**NUDCD2, NudC domain containing 2 in Macaca fascicularis [Q4R6U9]**

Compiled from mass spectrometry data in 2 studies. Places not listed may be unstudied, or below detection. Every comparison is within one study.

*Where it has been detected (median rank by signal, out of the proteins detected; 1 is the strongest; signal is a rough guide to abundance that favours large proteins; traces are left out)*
  spinal cord  no. 2200 of 5200 (1 study)
  cerebral cortex  no. 3200 of 5300 (1 study)

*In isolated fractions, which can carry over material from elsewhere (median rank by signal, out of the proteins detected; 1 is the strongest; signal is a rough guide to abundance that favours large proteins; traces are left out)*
  cerebral cortex, synaptosomes  no. 1600 of 7900 (1 study)